**hslO (33 kDa chaperonin), Staphylococcus aureus**

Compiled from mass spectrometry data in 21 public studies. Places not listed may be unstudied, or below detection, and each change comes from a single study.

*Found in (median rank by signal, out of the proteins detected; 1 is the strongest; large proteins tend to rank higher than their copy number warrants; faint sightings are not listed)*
  cultured cells | #390 of 1300 (21 studies, middle half 320 to 500)

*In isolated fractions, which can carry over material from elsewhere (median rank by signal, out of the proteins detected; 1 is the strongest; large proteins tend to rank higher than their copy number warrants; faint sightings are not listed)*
  cultured cells, culture medium | #330 of 1400 (1 study)

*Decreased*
  Staphylococcus aureus NCTC8325 cultures in Mueller-Hinton broth; stationary phase vs exponential phase: 2.3-fold (n=4)
  Staphylococcus aureus Newman cells recovered from titanium discs after 24 h; nanopillar surface NW-850-5 vs smooth titanium control surface: 1.6-fold (n=3)
  ciprofloxacin-resistant Staphylococcus aureus (strain NCTC 8325 background); A549 cell infection environment vs TSB medium: 2.4-fold (n=3)
  ciprofloxacin-sensitive Staphylococcus aureus (strain NCTC 8325 background); A549 cell infection environment vs TSB medium: 2-fold (n=3)
  cells of Staphylococcus aureus USA300 LAC grown in TSB; 16 h vs 3 h of growth: 2.1-fold (n=4)
  secreted proteins from Staphylococcus aureus USA300 LAC cultures grown in TSB; 16 h vs 3 h of growth: 1.5-fold (n=4)
  Staphylococcus aureus JE2 (MRSA) cultures grown on agar; growth on bovine serum vs growth on BHI: 4-fold (n=5)
  Staphylococcus aureus JE2 (MRSA) cultures grown on agar; growth in milk vs growth on BHI: 4.2-fold (n=5)